## Bos taurus ANXA1, Annexin A1

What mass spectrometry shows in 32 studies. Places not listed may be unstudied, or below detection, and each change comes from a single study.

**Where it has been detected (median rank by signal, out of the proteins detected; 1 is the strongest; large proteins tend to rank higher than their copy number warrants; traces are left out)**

- granulosa cells [#12 of 4100 (1 study)]
- myoblasts [#51 of 4800 (1 study)]
- rumen epithelium [#48 of 3000 (1 study)]
- rumen wall [#23 of 560 (1 study)]
- endometrial epithelial cells [#43 of 1700 (1 study)]
- corpus luteum [#59 of 1700 (1 study)]
- MDBK cells (Bos taurus with Caprine alphaherpesvirus 1) [#80 of 3100 (1 study)]
- MDBK cells [#85 of 3100 (1 study)]
- anterior pituitary [#130 of 3800 (1 study)]
- milk [#53 of 410 (1 study)]
- blastocyst [#130 of 2200 (2 studies, 90 to 170)]
- arcuate nucleus [#220 of 4300 (1 study)]
- testis [#280 of 4400 (1 study)]
- milk (Bos mutus with Bos taurus) [#110 of 410 (1 study)]
- cumulus cells [#400 of 2100 (1 study)]
- sour cream (microbial community with Bos taurus) [#210 of 400 (1 study)]
- embryo [#490 of 1700 (1 study)]
- cottage cheese (microbial community with Bos taurus) [#390 of 700 (1 study)]
- kidney [#1100 of 5200 (1 study)]
- cerebral cortex [#730 of 1200 (1 study)]
- sperm [#1300 of 2500 (1 study)]
- submandibular gland [#2200 of 3100 (1 study)]

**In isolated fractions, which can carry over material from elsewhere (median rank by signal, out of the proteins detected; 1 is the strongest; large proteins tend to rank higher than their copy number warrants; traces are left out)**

- uterine fluid, extracellular vesicles [#62 of 1600 (2 studies, 56 to 69)]
- lens cortex, insoluble fraction [#75 of 1200 (1 study)]
- lens cortex, soluble fraction [#73 of 710 (1 study)]
- endometrium, decellularized extracellular matrix [#150 of 1900 (1 study)]
- oviduct, decellularized extracellular matrix [#180 of 2500 (1 study)]
- bone, guanidine HCl extract [#96 of 620 (1 study)]
- blood serum, filter-retained particles [#130 of 1100 (1 study)]
- ovarian medulla, decellularized extracellular matrix [#250 of 2200 (1 study)]
- fetal bovine serum, small extracellular vesicles [#150 of 800 (1 study)]
- bone, hydroxylamine extract [#120 of 410 (1 study)]
- BL20 cells, extracellular vesicles (Bos taurus with Theileria annulata) [#170 of 810 (1 study)]
- ovarian cortex, decellularized extracellular matrix [#270 of 1900 (1 study)]
- seminal plasma, extracellular vesicles [#370 of 1800 (1 study)]
- rod outer segments, membranes [#520 of 2900 (1 study)]
- heart, mitochondria [#730 of 3500 (1 study)]

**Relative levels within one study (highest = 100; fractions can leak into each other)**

- blastocyst 100, 4-6 cell embryo 5

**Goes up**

- mechanical injury vs uninjured [culture medium of knee articular cartilage explants from 1-2-week-old calves]: 2x (n=3)
- injury plus cytokines vs untreated [culture medium of knee articular cartilage explants from 1-2-week-old calves]: 1.6x (n=3)
- dexamethasone vs none, both with cytokines [culture medium of knee articular cartilage explants from 1-2-week-old calves]: 1.9x (n=3)
- dexamethasone vs none, both with injury plus cytokines [culture medium of knee articular cartilage explants from 1-2-week-old calves]: 1.6x (n=3)

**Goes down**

- TNFα/IL-6/sIL-6R cytokines vs untreated [culture medium of knee articular cartilage explants from 1-2-week-old calves]: 2.3x (n=3)
- estrous cycle day 3-4 vs day 1-2 [corpus luteum of German Fleckvieh dairy cows]: 2.1x (n=8)

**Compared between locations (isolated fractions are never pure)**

- outer cortex region 1 vs outer cortex region 2 [soluble fraction of lens cortex fiber cells from bovine lenses]: 1.7x higher (n=4)